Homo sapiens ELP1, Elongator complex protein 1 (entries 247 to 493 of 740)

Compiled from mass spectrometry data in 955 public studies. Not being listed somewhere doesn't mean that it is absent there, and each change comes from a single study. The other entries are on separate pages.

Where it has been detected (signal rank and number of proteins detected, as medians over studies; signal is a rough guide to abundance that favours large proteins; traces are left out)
• SiHa cells (Homo sapiens with Human papillomavirus type 16)	#1600 of 3900 (1 study)
• differentiated neural progenitor cells	#2000 of 5900 (1 study)
• A2780 cells	#2200 of 7300 (3 studies, 2200 to 2500)
• RT-112 cells	#1300 of 2600 (1 study)
• MV4-11 cells	#2000 of 6300 (6 studies, 630 to 2900)
• iPSC-derived astrocytes (Homo sapiens with JC polyomavirus)	#2200 of 7600 (1 study)
• KM12C cells	#2100 of 6800 (1 study)
• neural progenitor cells	#2100 of 6500 (4 studies, 1400 to 3000)
• HFFF-TERT fibroblasts (Homo sapiens with human cytomegalovirus)	#2000 of 5800 (1 study)
• cultured adipocytes	#2000 of 6000 (1 study)
• LUHMES cells	#1800 of 4700 (2 studies, 1400 to 2100)
• cancer-associated fibroblasts	#2100 of 6700 (2 studies, 1400 to 2800)
• OV81.2 cells	#2200 of 7200 (1 study)
• meibomian gland carcinoma cells	#1600 of 3800 (1 study)
• HT-1080 cells	#1800 of 5000 (5 studies, 1400 to 3100)
• trophectoderm-like cells	#2400 of 8600 (1 study)
• NCI-H660 cells	#2500 of 9500 (1 study)
• SaOS-2 cells	#2200 of 7000 (1 study)
• white matter	#2200 of 6900 (1 study)
• GP2d cells	#2100 of 6200 (1 study)
• midbrain organoids	#2100 of 6300 (1 study)
• medulloblastoma tumor	#2400 of 8300 (1 study)
• MOLM-13 cells	#1800 of 4800 (4 studies, 1200 to 2100)
• limbal epithelial stem cells	#1700 of 4100 (1 study)
• urothelial tumor cells	#1600 of 3700 (1 study)
• hCMEC/D3 cells	#2000 of 5500 (2 studies, 1500 to 2500)
• hESC-derived organoids	#2300 of 7200 (1 study)
• THP-1 cells	#2100 of 5900 (12 studies, middle half 1700 to 2800)
• U937 cells	#2000 of 5400 (6 studies, 1300 to 2300)
• VCaP cells	#2100 of 6300 (2 studies, 1700 to 2500)
• prefrontal cortex	#2500 of 8500 (1 study)
• cardiac microtissue	#1600 of 3300 (1 study)
• MCF-7 cells	#1900 of 4800 (26 studies, middle half 1300 to 2300)
• SW48 cells	#1600 of 3400 (1 study)
• DKFZ-BT40 cells	#2000 of 5600 (1 study)
• HEK293T cells (Homo sapiens with Severe acute respiratory syndrome coronavirus 2)	#2000 of 5200 (1 study)
• LM3 cells	#2000 of 5300 (1 study)
• BT-474 cells	#2100 of 5800 (4 studies, 850 to 2500)
• SK-MEL-147 cells	#2400 of 8000 (1 study)
• Burkitt lymphoma tumor	#1900 of 4900 (1 study)
• T47D cells	#1900 of 4800 (7 studies, 570 to 2400)
• trophectoderm stem cells	#1500 of 3000 (1 study)
• DLD-1 cells	#1800 of 4200 (8 studies, middle half 1500 to 1900)
• peripheral blood mononuclear cells	#2100 of 6100 (4 studies, 1200 to 3700)
• myotubes	#1900 of 4800 (1 study)
• umbilical vein endothelial cells	#2000 of 5400 (3 studies, 1600 to 2600)
• Merkel cell carcinoma xenograft tumor (Homo sapiens with Mus musculus)	#2900 of 11000 (1 study)
• cortical organoids	#1900 of 4900 (3 studies, 820 to 2000)
• medulloblastoma	#2400 of 7700 (2 studies, 2400 to 2500)
• Mast97 cells	#2600 of 8700 (1 study)
• TT cells	#2500 of 8100 (1 study)
• tumor pericytes	#2100 of 5600 (1 study)
• intestinal epithelial cell monolayers	#2100 of 5500 (1 study)
• pancreatic islets	#1900 of 4700 (3 studies, 1300 to 2600)
• foreskin fibroblasts	#2400 of 7200 (1 study)
• KM12SM cells	#2300 of 6700 (1 study)
• iPSC-derived cortical neurons	#2100 of 5500 (2 studies)
• SUP-T1 cells	#1600 of 3100 (1 study)
• PC-3 cells	#2300 of 6400 (9 studies, middle half 1700 to 3000)
• ERα-CALUX cells	#2000 of 4700 (1 study)
• neural stem cells	#2600 of 8400 (2 studies, 2500 to 2800)
• MKL-1 cells (Homo sapiens with Merkel cell polyomavirus)	#1800 of 3900 (1 study)
• myocardium	#2200 of 6000 (1 study)
• LS1034 cells	#2600 of 7900 (1 study)
• H9 embryonic stem cells	#2000 of 4600 (1 study)
• HEK293 Flp-In cells	#2700 of 8400 (1 study)
• 786-O cells	#1400 of 2200 (1 study)
• melanoma	#2500 of 7400 (2 studies, 2100 to 2900)
• LNCaP AI cells	#2400 of 6700 (1 study)
• neuroepithelial stem cells	#1700 of 3200 (1 study)
• OCI cells	#1500 of 2600 (1 study)
• MAST109 cells	#2700 of 8700 (1 study)
• CCRF-CEM cells	#1800 of 3600 (1 study)
• hippocampus	#2100 of 5000 (2 studies, 1300 to 2800)
• iPSC-derived neurons	#2400 of 6800 (6 studies, 1400 to 2700)
• BT12 cells	#1400 of 2400 (1 study)
• WPMY-1 cells	#1600 of 3100 (1 study)
• AC16 cells	#2400 of 6500 (2 studies, 2300 to 2500)
• organotypic epidermis	#2400 of 6700 (1 study)
• LN-229 cells	#1600 of 2900 (1 study)
• KARPAS-45 cells	#1700 of 3400 (1 study)
• HT-29 cells	#2600 of 7500 (5 studies, 1700 to 3000)
• diffuse intrinsic pontine glioma cells	#1800 of 3800 (1 study)
• EA.hy926 cells	#2700 of 7900 (2 studies, 2300 to 3000)
• SK-OV-3 cells	#2100 of 4900 (2 studies, 1500 to 2700)
• DKFZ-BT66 cells	#2300 of 5700 (1 study)
• colorectal cancer organoids	#2400 of 6300 (2 studies, 1500 to 3300)
• AC16 cells (Homo sapiens with Severe acute respiratory syndrome coronavirus 2)	#2000 of 4400 (1 study)
• EGI-1 cells	#2300 of 5800 (1 study)
• MM.1S cells	#2300 of 5600 (8 studies, middle half 1900 to 2600)
• MUTZ-3 cells	#2000 of 4200 (1 study)
• VL-17A cells	#2400 of 6100 (1 study)
• anterior lens capsule	#2200 of 5500 (1 study)
• BT-20 cells	#2400 of 6000 (2 studies, 2300 to 2400)
• iPSC-derived myoblasts	#2300 of 5700 (1 study)
• SeAx cells	#1800 of 3500 (1 study)
• keratinocytes	#2000 of 4200 (5 studies, 910 to 2300)
• RPE1 cells	#2100 of 4600 (3 studies, 1900 to 2300)
• skin fibroblasts	#2000 of 4400 (7 studies, 1000 to 5700)
• ALL-SIL cells	#1800 of 3300 (1 study)
• NCI-H2030 cells	#2300 of 5600 (2 studies)
• H1299 cells	#2600 of 7300 (3 studies, 1900 to 3200)
• testis	#2300 of 5700 (1 study)
• Hs 766T cells	#1500 of 2400 (2 studies, 1200 to 1800)
• BE(2)-C cells	#2700 of 7400 (1 study)
• LNCaP cells	#2500 of 6300 (5 studies, 1300 to 3600)
• Ishikawa cells	#2300 of 5400 (2 studies, 1800 to 2700)
• HGEK-16 gingival keratinocytes (Homo sapiens with Aggregatibacter aphrophilus with Aggregatibacter actinomycetemcomitans)	#1800 of 3300 (1 study)
• THP-1 macrophages	#2300 of 5500 (5 studies, 1400 to 3900)
• colon goblet cells	#2600 of 6800 (1 study)
• enteroids	#2500 of 6300 (1 study)
• intermediate monocytes	#2000 of 4100 (1 study)
• tumor	#2500 of 6200 (1 study)
• NCH82 cells	#1600 of 2600 (1 study)
• HGEK-16 gingival keratinocytes (Homo sapiens with Aggregatibacter actinomycetemcomitans)	#1800 of 3300 (1 study)
• MOLT-16 cells	#1800 of 3400 (1 study)
• esophagus	#2400 of 5900 (2 studies, 1900 to 3000)
• MDA-MB-415 cells	#2000 of 4000 (1 study)
• skull bone marrow	#2100 of 4300 (1 study)
• patient-derived glioblastoma cells	#2000 of 4100 (1 study)
• nasal epithelium ALI culture	#2100 of 4300 (1 study)
• ME-1 cells	#2400 of 5800 (1 study)
• SU.86.86 cells	#2800 of 7900 (1 study)
• LGG275 astrocytoma cells	#2300 of 5300 (1 study)
• HUVEC	#2600 of 6500 (5 studies, 1900 to 3600)
• OPM-2 cells	#2900 of 8100 (1 study)
• SKM-1 cells	#2500 of 6000 (1 study)
• pluripotent stem cells	#2400 of 5600 (1 study)
• colorectal tumor	#2900 of 8000 (2 studies, 2400 to 3400)
• brain endothelial cells	#3000 of 8500 (1 study)
• 92-1 cells	#1800 of 2900 (1 study)
• stem cell-derived islets	#2200 of 4700 (1 study)
• NCI-H23 cells	#2500 of 6100 (2 studies, 1800 to 3300)
• HGEK-16 gingival keratinocytes	#1800 of 3100 (1 study)
• iPSC-derived dopaminergic neurons	#3100 of 8800 (1 study)
• nasal epithelium ALI culture (Homo sapiens with Severe acute respiratory syndrome coronavirus 2)	#2100 of 4300 (1 study)
• pericytes	#2600 of 6500 (1 study)
• fibroblasts	#2800 of 7000 (4 studies, 1300 to 3100)
• LS174T cells	#2300 of 4700 (2 studies, 1500 to 3000)
• dermal lymphatic endothelial cells	#2300 of 4600 (1 study)
• naive T cells	#2400 of 5400 (1 study)
• KCNR cells	#3100 of 8700 (1 study)
• HSB-2 cells	#1900 of 3300 (1 study)
• pancreatic tumor	#3000 of 8200 (2 studies, 2800 to 3200)
• brain microvascular endothelial cells	#2700 of 6500 (2 studies, 2300 to 3100)
• endothelial cells	#2200 of 4300 (1 study)
• LOUCY cells	#2000 of 3600 (1 study)
• iPS cells	#2100 of 3800 (4 studies, 1600 to 2200)
• SUIT-2 cells	#1700 of 2500 (1 study)
• pancreas	#2600 of 6200 (3 studies, 2100 to 3700)
• heart left ventricle	#2800 of 6800 (2 studies, 2700 to 2900)
• Caco-2 cells	#2400 of 5200 (5 studies, 1600 to 3200)
• HPAF-II cells	#2400 of 4900 (1 study)
• H1792 cells	#1800 of 2900 (1 study)
• iPSC-derived cardioids	#2300 of 4600 (1 study)
• Hs 578T cells	#2500 of 5600 (2 studies, 2000 to 3100)
• skin organoid epidermis	#2900 of 7100 (1 study)
• Caco-2 cells (Homo sapiens with Severe acute respiratory syndrome coronavirus 2)	#2500 of 5200 (3 studies, 1800 to 2600)
• iPSC-derived cardiomyocyte differentiation culture	#2200 of 4400 (1 study)
• 451Lu cells	#2100 of 4000 (1 study)
• C3A cells	#2000 of 3400 (1 study)
• telencephalic organoids	#2600 of 5900 (1 study)
• T cells	#2300 of 4400 (5 studies, 1500 to 2700)
• teratoma	#2000 of 3400 (1 study)
• hepatic stellate cells	#2800 of 6400 (1 study)
• blood	#2000 of 3400 (1 study)
• LPS141 cells	#2800 of 6600 (1 study)
• CD8+ T cells	#1900 of 2900 (1 study)
• Calu-3 cells (Homo sapiens with Severe acute respiratory syndrome coronavirus 2)	#3000 of 7400 (3 studies, 1500 to 3800)
• differentiated neurons	#2000 of 3200 (1 study)
• iPSC-derived cardiomyocytes	#2800 of 6500 (3 studies, 1500 to 3400)
• SK-MEL-2 cells	#2800 of 6600 (1 study)
• AML cells	#2700 of 6000 (3 studies, 2100 to 3300)
• iPSC-derived astrocytes	#2900 of 6800 (4 studies, 2400 to 3900)
• HCC1937 cells	#2200 of 4100 (1 study)
• HGEK-16 gingival keratinocytes (Homo sapiens with Aggregatibacter aphrophilus)	#2000 of 3300 (1 study)
• IMR-32 cells	#2000 of 3200 (1 study)
• ES-2 cells	#2400 of 4800 (1 study)
• PANC-1 cells	#3000 of 7200 (4 studies, 1300 to 3900)
• KGN cells	#2400 of 4600 (2 studies, 2000 to 2800)
• bronchial epithelial cells (Homo sapiens with Severe acute respiratory syndrome-related coronavirus)	#2600 of 5400 (1 study)
• P12-ICHIKAWA cells	#2000 of 3300 (1 study)
• kidney cortex	#2800 of 6200 (1 study)
• Huh-7 Lunet cells	#1800 of 2700 (1 study)
• pericytes (Homo sapiens with Human immunodeficiency virus 1 with Severe acute respiratory syndrome coronavirus 2)	#2900 of 6500 (1 study)
• A375R cells	#2700 of 5600 (1 study)
• A549-ACE2 cells (Homo sapiens with Severe acute respiratory syndrome-related coronavirus)	#2700 of 5700 (1 study)
• breast	#2700 of 5900 (1 study)
• thoracic aorta	#2900 of 6800 (1 study)
• UPMM3 cells	#2000 of 3200 (1 study)
• CD4+ T cells	#3100 of 7700 (2 studies, 2600 to 3700)
• kidney tubulointerstitium	#2900 of 6800 (1 study)
• CD8+ CAR-T cells	#2900 of 6400 (1 study)
• dental pulp stem cells	#2400 of 4400 (1 study)
• adrenal gland	#3000 of 6900 (2 studies, 2900 to 3100)
• ChiPS4 cells	#2200 of 3900 (1 study)
• lung adenocarcinoma cells	#3000 of 7100 (2 studies, 1800 to 4300)
• ovarian tumor	#3100 of 7300 (3 studies, 2600 to 3200)
• podocytes	#1900 of 2900 (1 study)
• cerebellum	#2200 of 3700 (1 study)
• bronchial epithelial cells (Homo sapiens with Severe acute respiratory syndrome coronavirus 2)	#2600 of 5400 (1 study)
• HCT-15 cells	#2700 of 5400 (1 study)
• blood neutrophils	#2600 of 5000 (1 study)
• HFF-1 cells (Homo sapiens with Human betaherpesvirus 5)	#2600 of 5100 (1 study)
• aortic endothelial cells	#3400 of 8600 (1 study)
• CaOV3 cells	#2600 of 5000 (1 study)
• HFF-1 cells	#2700 of 5400 (3 studies, 2400 to 2700)
• JHOC-5 cells	#3000 of 6900 (2 studies, 2800 to 3200)
• pericytes (Homo sapiens with Severe acute respiratory syndrome coronavirus 2)	#2900 of 6500 (1 study)
• RPMI-8226 cells	#2900 of 6200 (2 studies, 2500 to 3200)
• kidney tubules	#2600 of 5000 (1 study)
• SK-N-BE(2)-C cells	#2500 of 4700 (1 study)
• Capan-2 cells	#2600 of 4900 (1 study)
• bronchial epithelial cells	#2500 of 4600 (2 studies, 2400 to 2500)
• liver	#2600 of 4900 (11 studies, middle half 2500 to 2900)
• primary hepatocytes	#2700 of 5400 (2 studies, 2600 to 2800)
• lung	#3200 of 7300 (4 studies, 2400 to 4000)
• KM12 cells	#2800 of 5500 (2 studies, 2600 to 2900)
• H4 cells	#2700 of 5100 (1 study)
• OVCAR-3 cells	#3500 of 8700 (2 studies, 2500 to 4400)
• exocrine pancreas	#2900 of 5800 (2 studies, 2400 to 3300)
• IGROV1 cells	#2700 of 5200 (1 study)
• kidney endothelial cells	#3500 of 8500 (1 study)
• aortic smooth muscle cells	#2700 of 5300 (1 study)
• blastocyst	#2900 of 5800 (1 study)
• iPSC-derived endothelial cells	#3100 of 6700 (1 study)
• dermal fibroblasts	#2900 of 5800 (5 studies, 2600 to 3500)
• skin	#2600 of 4700 (3 studies, 2100 to 3400)
• OVSAHO cells	#2700 of 5000 (1 study)
• HD-MB03 cells	#2500 of 4300 (2 studies, 2400 to 2600)
• iPSC-derived microglia	#3200 of 6700 (2 studies, 2500 to 3800)
• colon mucosa	#2700 of 4900 (1 study)
• lung endothelial cells	#3600 of 8500 (1 study)
• HMy2.C1R cells	#3400 of 7700 (1 study)
• chronic lymphocytic leukemia cells	#2300 of 3400 (2 studies, 2100 to 2400)
• gingival fibroblasts (Homo sapiens with Human alphaherpesvirus 1)	#2800 of 5200 (1 study)
• hepatocyte spheroids	#2200 of 3200 (1 study)
• pelvis	#2900 of 5400 (1 study)
• peripheral blood AML blasts	#2900 of 5500 (1 study)
• monocyte-derived macrophages	#3000 of 5800 (5 studies, 2500 to 4000)
• mobilized peripheral blood CD34+ cells	#3600 of 8300 (1 study)
• HEL cells	#2900 of 5500 (1 study)
• PeTa cells	#2400 of 3700 (1 study)
• KM12L4a cells	#3000 of 5600 (1 study)
• pancreatic duct-like organoids	#2600 of 4200 (1 study)
• HLE-B3 cells	#2700 of 4600 (1 study)
• OE33 cells	#2900 of 5500 (1 study)